## Ubiquitin thioesterase OTU (TCDM_03456) in Trypanosoma cruzi

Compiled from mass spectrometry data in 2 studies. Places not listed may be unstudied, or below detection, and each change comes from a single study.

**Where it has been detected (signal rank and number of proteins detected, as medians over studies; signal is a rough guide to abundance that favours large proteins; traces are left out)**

- cultured cells (Trypanosoma cruzi with Rattus norvegicus) — no. 1700 of 3100 (1 study)
- cultured cells — no. 2100 of 3400 (2 studies, 2000 to 2100)

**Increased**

- metacyclic trypomastigotes vs epimastigotes, in Trypanosoma cruzi Sylvio X10 metacyclic trypomastigotes purified from culture vs Trypanosoma cruzi Sylvio X10 epimastigotes from axenic culture: 1.4× (n=4)

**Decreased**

- cell-derived trypomastigotes vs epimastigotes, in Trypanosoma cruzi Sylvio X10 cell culture-derived trypomastigotes from infected H9-C2 cardiomyocyte cultures vs Trypanosoma cruzi Sylvio X10 epimastigotes from axenic culture: 1.5× (n=4)